Methyl N-(2-methylbutyryl)glycine

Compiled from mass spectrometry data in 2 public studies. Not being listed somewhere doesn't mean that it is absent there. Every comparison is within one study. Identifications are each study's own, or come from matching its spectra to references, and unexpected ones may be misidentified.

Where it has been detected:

* urine (Homo sapiens); 1 study
* cerebrospinal fluid (Mus musculus); 1 study

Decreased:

* last week before death vs more than 12 weeks before death, in urine of patients with lung cancer: 1.7x (n=25)